**golga2 Golgin subfamily A member 2 in Danio rerio**

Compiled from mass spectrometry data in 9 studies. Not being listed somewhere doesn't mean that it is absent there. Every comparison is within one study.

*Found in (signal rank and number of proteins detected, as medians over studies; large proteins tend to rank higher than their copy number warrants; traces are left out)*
  PAC2 cells | no. 260 of 6400 (1 study)
  brain | no. 240 of 710 (1 study)
  retina | no. 720 of 1300 (1 study)
  embryo | no. 2400 of 5700 (2 studies, 960 to 3900)
  atrium | no. 2900 of 5300 (1 study)
  larval trunk | no. 3100 of 5700 (1 study)
  ventricle | no. 3000 of 5000 (1 study)
  larva | no. 3800 of 6000 (1 study)
  liver | no. 3600 of 5200 (1 study)